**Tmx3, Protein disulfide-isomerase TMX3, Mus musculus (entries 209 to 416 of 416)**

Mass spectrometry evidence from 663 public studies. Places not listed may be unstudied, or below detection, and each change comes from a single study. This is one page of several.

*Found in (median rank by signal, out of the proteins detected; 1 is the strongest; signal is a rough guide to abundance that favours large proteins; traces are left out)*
- cardiac outflow tract: #2200 of 6200 (1 study)
- hippocampal CA pyramidal cell layer: #1700 of 3800 (1 study)
- J774A.1 cells: #2100 of 5900 (1 study)
- rectus femoris muscle: #1400 of 2700 (1 study)
- pre-B cells: #1500 of 3000 (2 studies, 1500 to 1600)
- heart: #1900 of 4400 (21 studies, middle half 1700 to 2200)
- Pfa1 cells: #1800 of 4100 (1 study)
- gonadal adipose tissue: #2300 of 6400 (1 study)
- heart infarct border zone: #1600 of 2900 (1 study)
- tibialis anterior muscle: #1300 of 2000 (3 studies, 960 to 1900)
- lung tumor-derived cells: #1300 of 1800 (1 study)
- naive CD4+ T cells: #1900 of 3800 (3 studies, 1500 to 2100)
- activated CD4+ T cells: #2000 of 4600 (2 studies, 1600 to 2400)
- lens fiber cells: #1500 of 2400 (1 study)
- testis: #2200 of 5500 (8 studies, middle half 2100 to 3000)
- kidney tubules: #2400 of 6100 (2 studies, 2300 to 2400)
- Hoxb8 progenitor cells: #2100 of 4800 (1 study)
- 3T3-L1 adipocytes: #1700 of 3000 (1 study)
- kidney: #2400 of 5800 (20 studies, middle half 2100 to 3000)
- immortalized macrophages: #2200 of 4900 (1 study)
- dentate gyrus granule cell layer: #1900 of 3700 (1 study)
- quadriceps muscle: #2200 of 4700 (2 studies, 2000 to 2400)
- saliva: #1700 of 2700 (1 study)
- pancreas: #2800 of 7400 (2 studies, 2500 to 3000)
- back skin: #1900 of 3600 (1 study)
- skeletal muscle: #2000 of 3700 (10 studies, middle half 1700 to 2200)
- neural stem cells: #2100 of 4000 (3 studies, 1700 to 2100)
- full-grown oocytes: #2100 of 4200 (1 study)
- colon: #2100 of 3900 (9 studies, middle half 2000 to 2200)
- small intestine epithelium: #2200 of 4200 (2 studies, 1900 to 2500)
- Paneth cells (Mus musculus with Salmonella enterica): #2300 of 4600 (1 study)
- Hoxb8-FL cells: #1700 of 2600 (1 study)
- Paneth cells: #2300 of 4600 (1 study)
- somites: #2900 of 7500 (1 study)
- intestinal organoids: #2500 of 5300 (2 studies, 2500 to 2600)
- anterior presomitic mesoderm: #3000 of 7500 (1 study)
- liver: #2600 of 5400 (54 studies, middle half 2100 to 3000)
- intestine: #2700 of 6000 (4 studies, 1700 to 3100)
- muscle: #2100 of 3500 (1 study)
- muscle-tendon junction: #2000 of 3400 (1 study)
- reticulocytes: #1800 of 2700 (1 study)
- round spermatids: #2800 of 6100 (2 studies, 2100 to 3500)
- alveolar type 2 cells: #2200 of 3700 (1 study)
- cultured hippocampal neurons: #2400 of 4400 (1 study)
- induced regulatory T cells: #2200 of 3800 (1 study)
- large intestine: #3100 of 7300 (1 study)
- small intestine: #2900 of 6000 (2 studies, 2300 to 3500)
- forepaw: #2200 of 3500 (1 study)
- sublingual gland: #2300 of 3900 (1 study)
- frontal cortex: #2800 of 5400 (2 studies, 2400 to 3200)
- NCU10K cells: #2300 of 3600 (1 study)
- posterior presomitic mesoderm: #3300 of 7400 (1 study)
- gastruloids: #2700 of 5000 (1 study)
- preMegE bone marrow progenitors: #2500 of 4200 (1 study)
- mini-oocytes: #3000 of 6000 (1 study)
- mammary xenograft tumor (Homo sapiens with Mus musculus): #3500 of 8100 (1 study)
- CGR8 cells: #3000 of 6000 (1 study)
- cecum: #2500 of 4200 (1 study)
- embryonic stem cells: #2800 of 5000 (21 studies, middle half 2200 to 3100)
- olfactory bulb: #2400 of 3600 (3 studies, 1600 to 3200)
- submandibular gland: #2500 of 3900 (1 study)
- colon (Mus musculus with Citrobacter rodentium): #2800 of 4700 (1 study)
- cortical neurons (Mus musculus with West Nile virus): #2900 of 4800 (1 study)
- head: #3200 of 5800 (1 study)
- kidney medullary cells: #2700 of 4200 (1 study)
- midbrain: #3000 of 5100 (1 study)
- pancreatic cancer organoids: #3000 of 5100 (1 study)
- embryo: #3300 of 5700 (1 study)
- blastocyst: #2900 of 4400 (3 studies, 2800 to 3600)
- spermatocytes: #3700 of 7000 (1 study)
- lung adenocarcinoma cells: #3300 of 5500 (1 study)
- spermatogonia: #3800 of 7300 (1 study)
- retinal progenitor cells: #3100 of 4700 (1 study)

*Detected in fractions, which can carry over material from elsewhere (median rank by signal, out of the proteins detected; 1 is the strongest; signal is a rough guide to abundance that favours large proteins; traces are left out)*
- bone marrow, membranes: #300 of 8500 (1 study)
- tail tendon, soluble fraction: #190 of 2600 (1 study)
- gonadal white adipocytes, culture medium: #340 of 6900 (1 study)
- hepatic stellate cells, membranes: #270 of 3900 (1 study)
- mesothelial cells, membranes: #400 of 6000 (1 study)
- small intestinal epithelial cells, membranes: #420 of 6400 (1 study)
- brain microvessels, microvascular fragments: #610 of 9100 (1 study)
- lung, extracellular vesicles: #370 of 2600 (1 study)
- GT1-7 cells, light organelle pellet: #430 of 3500 (1 study)
- brain, extracellular vesicles: #340 of 2100 (3 studies, 320 to 540)
- adipocytes, extracellular vesicles: #320 of 1800 (1 study)
- GT1-7 cells, mitochondria: #470 of 3400 (1 study)
- splenic dendritic cells, intracellular compartment: #320 of 1500 (1 study)
- retina, membranes: #580 of 4200 (1 study)
- M1 myeloid leukemia cells, cell surface: #290 of 990 (1 study)
- urinary bladder, integral membranes: #440 of 1800 (1 study)
- lung, integral membranes: #500 of 2200 (1 study)
- striatum, synaptosomes: #990 of 7800 (1 study)
- embryonic fibroblasts, membranes: #720 of 3700 (1 study)
- intestine, integral membranes: #530 of 1900 (1 study)
- J774 macrophages, light membranes: #680 of 3100 (1 study)
- prefrontal cortex, synaptic membranes: #680 of 3100 (1 study)
- cerebellum, synaptic membranes: #680 of 3000 (1 study)
- bone marrow-derived macrophages, phagosomes: #570 of 2100 (1 study)
- brain, synaptic vesicles: #710 of 3100 (1 study)
- gastrocnemius muscle, soluble fraction: #880 of 4300 (1 study)
- brown adipocytes, mitochondria: #780 of 3200 (1 study)
- brain and spinal cord, myelin: #930 of 4400 (1 study)
- hippocampus, synaptic membranes: #780 of 2900 (1 study)
- hepatic stellate cells, cytosol: #820 of 3100 (1 study)
- brain, membranes: #960 of 4300 (2 studies, 930 to 990)
- lung, nuclear extract: #1300 of 7400 (1 study)
- E0771 LM2 cells, plasma membrane: #880 of 3300 (1 study)
- cerebral cortex, synaptosomes: #1200 of 6400 (2 studies, 1100 to 1400)
- primary myoblasts, cytoplasm: #970 of 3800 (1 study)
- hippocampus, synaptosomes: #1300 of 6400 (2 studies, 1100 to 1400)
- C2C12 cells, cytoplasm: #1300 of 6900 (1 study)
- brain, synaptoneurosomes: #1200 of 4300 (1 study)
- cerebral cortex, synaptoneurosomes: #1800 of 8600 (1 study)
- inferior colliculus, synaptosome-enriched P2 fraction: #1300 of 4700 (1 study)
- pluripotent stem cells, chromatin: #1500 of 5600 (1 study)
- heart, membranes: #1400 of 4900 (1 study)
- cerebral cortex, cytosol: #2000 of 8200 (1 study)
- kidney, nuclear extract: #2100 of 7200 (1 study)
- hippocampus, cytosol: #2200 of 7800 (1 study)

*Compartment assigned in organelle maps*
- endoplasmic reticulum: cortical neurons, primary neurons, kidney, liver, tibialis anterior muscle
- endoplasmic reticulum and golgi apparatus: E14TG2a cells

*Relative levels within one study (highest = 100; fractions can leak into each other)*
- brain 100, kidney 54, liver 47
- lung 100, thymus 26, spleen 26, kidney 19
- cultured microglia 100, microglia 78, BV-2 cells 21
- brain 100, kidney 55, liver 47
- lung 100, brain 92, gonadal adipose tissue 65, bone marrow 65, down to liver 26
- dorsal root ganglion 100, sciatic nerve 71, dorsal spinal cord 57, paw skin 39
- fractions of neural stem cells: nucleus 100, whole 78, cytosol 16
- fractions of 4T1 cells: motile vesicles 100, 2800 g pellet 83, blebbisomes 51, large extracellular vesicles 22, down to small extracellular vesicles 4

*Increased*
- rapamycin vs no rapamycin, both with anti-IgM + anti-CD40 + IL-4 [primary B cells from mouse lymph nodes, activated in culture]: 1.9× (n=3)
- blastocyst vs full-grown oocyte [blastocysts from C57BL/6J female x PWK/PhJ male mice, cultured in vitro from 8-cell embryos vs full-grown oocytes of C57BL/6J female mice]: quantified only in Blastocyst (n=2)
- Compound 27 Elovl1 inhibitor (5 days) vs vehicle [cytoplasmic fraction of bone marrow cells from INR leukemic mice co-cultured with bone marrow endothelial cells]: 1.7× (n=3)
- 4 weeks vs 1 week of age [brain of C57BL/6J mice]: 1.7× (n=9)
- repetitive mild closed head injury with vehicle vs naive uninjured [brain of adult male C57BL/6 mice]: 1.6× (n=4)
- sorafenib vs DMSO [C2C12 mouse myotubes]: 1.8× (n=3)
- CD3/CD28 activation for 24 h vs non-stimulated, empty vector [primary CD4+ T cells from mice transduced with an empty vector]: 1.6× (n=4)
- CD3/CD28 activation for 48 h vs non-stimulated, empty vector [primary CD4+ T cells from mice transduced with an empty vector]: 1.6× (n=4)
- CYLD-deficient vs wild-type, day 3 of reprogramming [mouse embryonic fibroblasts and early iPSC colonies during reprogramming with Yamanaka factors]: 1.7× (n=3)
- CYLD-deficient vs wild-type, day 4 of reprogramming [mouse embryonic fibroblasts and early iPSC colonies during reprogramming with Yamanaka factors]: 1.5× (n=3)
- day 4 neutrophils vs day 0 progenitors, control cells [neutrophils differentiated from mouse Hoxb8 cells for 4 days vs mouse Hoxb8 cell-derived progenitors, before differentiation]: 3.6× (n=3)
- unilateral ureteral obstruction vs sham operation [kidney of adult mice]: 5.1× (n=5)
- young plasma sEV injection vs PBS injection [kidney of 21-month-old male C57BL/6J mice]: 1.3× (n=4)
- DEN-induced tumor vs saline-treated liver [mitochondria isolated from liver of adult C3H/HeJ mice]: 2.1× (n=8)
- DEN-induced tumor vs nontumor tissue of DEN-treated mice [mitochondria isolated from liver of adult C3H/HeJ mice]: 2.2× (n=9)
- hepatocyte-specific HyD-LIR-Venus expression (Alb-Cre) vs HyD-LIR flox/flox control without Cre [livers of 5-week-old HyD-LIR flox/flox mice]: 2.3×
- hepatocyte Tsc1 knockout with RagA GTP vs wild type [livers of adult female mice after 24 h fasting]: 1.3× (n=4)
- hepatocyte-specific Atg7 knockout vs control [cytoplasmic fraction of livers from 3-month-old C57BL/6 mice]: 3.8×
- hepatocyte Atg7 knockout with p62 S351A vs control [cytoplasmic fraction of livers from 3-month-old C57BL/6 mice]: 2.9×
- hepatocyte Atg7 knockout with p62 T352A vs control [cytoplasmic fraction of livers from 3-month-old C57BL/6 mice]: 3×
- LPS plus insulin vs saline control [lung of adult male C57BL/6 mice]: quantified only in LPS + insulin (n=3)
- LPS (100 ng/ml, 24 h) vs untrained [macrophages differentiated in culture from mouse Hoxb8 progenitors with M-CSF]: 1.6× (n=4)
- day 21 vs day 7 of osteogenic differentiation [matrix vesicles isolated from extracellular matrix of MC3T3-E1 mouse osteoblast cultures]: 1.7× (n=3)
- beta-cell Atg7 knockout vs littermate control [islets of Langerhans from young adult mice]: 1.3× (n=3)
- round spermatids vs late diplotene spermatocytes [sorted male germ cells from mouse testis]: 1.6× (n=3)
- p300/CBP double knockout (day 5) vs wild type [tibialis anterior skeletal muscle of adult mice]: 1.3× (n=3)
- R6/2 vs non-carrier, both with astrocyte-targeted ZFP [striatum of mice]: 1.8× (n=3)
- Mov10l1 conditional knockout vs littermate control [testes of adult mice]: 1.6× (n=5)
- exercise training vs sedentary [triceps muscle of mice]: 1.8× (n=5)

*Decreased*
- trametinib plus nintedanib (3 days) vs untreated [secreted proteins in concentrated culture supernatant of mouse 9091 pancreatic cancer cells]: quantified only in 9091 control (n=3)
- LPS + IL-4 stimulation vs naive [primary B cells from mouse lymph nodes, activated in culture]: 1.7× (n=3)
- anti-CD40 + IL-4 (40 h) vs naive [B cells purified from lymph nodes of adult C57BL/6 mice]: 2.9× (n=3)
- anti-IgM (40 h) vs naive [B cells purified from lymph nodes of adult C57BL/6 mice]: 2.4× (n=3)
- anti-IgM + anti-CD40 (40 h) vs naive [B cells purified from lymph nodes of adult C57BL/6 mice]: 2.9× (n=3)
- anti-IgM + anti-CD40 + IL-4 (40 h) vs naive [B cells purified from lymph nodes of adult C57BL/6 mice]: 3.1× (n=3)
- anti-IgM + IL-4 (40 h) vs naive [B cells purified from lymph nodes of adult C57BL/6 mice]: 3.3× (n=3)
- CD3/CD28 stimulation for 48 h vs not stimulated, Foxk1 knockout [CD8+ T cells from wild-type mice]: 2× (n=4)
- 48 h of epiblast-like cell induction vs untreated [mouse embryonic stem cells (E14TG2a) differentiated towards epiblast-like cells]: 1.6× (n=4)
- postnatal day 30 vs postnatal day 1, wild type [whole lenses of postnatal day 30 C57BL/6J mice vs whole lenses of postnatal day 1 C57BL/6J mice]: 1.4× (n=3)
- MARCH1 overexpression vs control vector [cell-surface proteins captured from mouse M1 myeloid leukemia cells]: 1.6× (n=5)
- 4F mini-oocytes (day 21) vs in vivo fully grown oocytes [oocyte-like cells (mini-oocytes) induced in culture from mouse embryonic stem cells vs fully grown oocytes collected from ovaries of mice]: 1.6× (n=3)
- valinomycin with oleic acid vs valinomycin alone [mouse NIH-3T3 fibroblasts]: 1.7× (n=3)
- BB94 vs DMSO [conditioned medium of cultured pancreatic cancer cells derived from KPCP mouse tumors]: 1.7× (n=3)
- activated (CD11a-positive) vs control (CD11a-negative) CD4+ T cells, in P2rx7 knockout mice [flow-sorted splenic CD4+ T cells from Plasmodium chabaudi-infected mice at day 6 of infection]: 1.7× (n=3)

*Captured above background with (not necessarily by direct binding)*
- FZD4-BioID pull-down vs GFP-BioID pull-down [streptavidin pull-downs of V5-FZD4-BioID from mouse bEnd.3 brain endothelial cells vs streptavidin pull-downs of GFP-BioID from mouse bEnd.3 brain endothelial cells]: 4.9× (n=2)
- CD5-OST pull-down vs wild-type control pull-down, not stimulated [Strep-Tactin pull-downs from short-term expanded primary CD4+ T cells of mice]: quantified only in CD5 unstimulated (n=3)
- Advillin-Cre TurboID vs Cre-negative control, both given biotin water [streptavidin pull-downs from L3-L5 dorsal root ganglia of adult mice fed biotin water]: 5.5× (n=8)
- ATG7(1) pull-down vs empty vector pull-down [anti-FLAG pull-downs from Atg7 knockout mouse embryonic fibroblasts]: 2.5× (n=3)
- ATG7(2) pull-down vs empty vector pull-down [anti-FLAG pull-downs from Atg7 knockout mouse embryonic fibroblasts]: 4.4× (n=3)
- TurboID pull-down vs general negative control [TurboID streptavidin pull-downs from mouse embryonic fibroblast cells]: 2.1× (n=5)
- hydroxylamine-treated vs no-hydroxylamine control, untreated cells [acyl-biotin exchange pull-downs from immortalized mouse bone marrow-derived macrophages]: quantified only in untreated HA+ (n=3)
- hydroxylamine-treated vs no-hydroxylamine control, LPS-stimulated cells [acyl-biotin exchange pull-downs from immortalized mouse bone marrow-derived macrophages]: quantified only in LPS HA+ (n=3)
- B2 SINE 5' fragment RNA pull-down vs biotin-only pull-down [sciatic nerve axoplasm of mice, pulled down with biotinylated RNA]: 3.1× (n=3)
- B2 SINE 3' fragment RNA pull-down vs biotin-only pull-down [sciatic nerve axoplasm of mice, pulled down with biotinylated RNA]: 2.5× (n=3)

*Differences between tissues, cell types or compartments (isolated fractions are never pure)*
- MoVes vs small EVs [extracellular vesicles from mouse 4T1 breast cancer cells]: 26× higher (n=3)
- MoVes vs large EVs [extracellular vesicles from mouse 4T1 breast cancer cells]: 3.9× higher (n=3)
- brain capillary fraction vs whole brain lysate [Mus musculus]: 2.8× higher (n=4)
- isolated brain endothelial cells vs full brain tissue [Mus musculus]: 2.7× higher (n=4)
- cerebellum vs frontal cortex [Mus musculus]: 1.5× higher (n=8)
- dorsal spinal cord vs dorsal root ganglia [Mus musculus]: 1.7× lower (n=6)
- kidney vs brain [Mus musculus]: 1.9× lower (n=2)
- kidney vs liver, ZT10 [Mus musculus nuclear extract]: 1.6× higher (n=3)
- left atrium vs left ventricle [heart tissue of mice]: 1.9× higher (n=3)
- liver vs brain [Mus musculus]: 2.1× lower (n=2)
- lung vs kidney [Mus musculus]: 4.5× higher (n=3)
- lung vs liver, ZT7 [Mus musculus nuclear extract]: 3.5× higher (n=3)
- lung vs liver, ZT10 [Mus musculus nuclear extract]: 2.5× higher (n=3)
- nucleus vs cytosol [mouse neural stem cells]: 5.7× higher (n=4)
- sorted mast cells vs total peritoneal exudate cells [Mus musculus]: 1.7× higher (n=6)
- outer nuclear layer vs photoreceptor segments, in control mice [Mus musculus]: 2.7× higher (n=6)
- TIS vs parental cell lysate [Mus musculus T-cell blasts]: 13× lower (n=3)
- exosomes vs parental cell lysate [Mus musculus T-cell blasts]: 1.8× lower (n=3)
- TIS vs parental cell lysate [Mus musculus T-cell blasts]: 2.6× lower (n=3)
- exosomes vs parental cell lysate [Mus musculus T-cell blasts]: 2.8× lower (n=3)
- tendon vs central muscle [soleus muscle of mice, dissected into parts]: 2.8× higher (n=4)

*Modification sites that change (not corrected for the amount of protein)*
- S418 phosphorylation (Q8BXZ1): human ULK1 re-expression vs vector control, both starved in HBSS [ULK1/ULK2 double knockout mouse embryonic fibroblasts]: 8.2× higher (n=5)
- S435 phosphorylation (Q8BXZ1): JAK2 V617F vs wild-type JAK2, both untreated [mouse Ba/F3 pro-B cells expressing JAK2]: quantified only in V617F untreated (n=4)
- S435 phosphorylation (Q8BXZ1): human ULK1 re-expression vs vector control, both starved in HBSS [ULK1/ULK2 double knockout mouse embryonic fibroblasts]: 5.6× higher (n=5)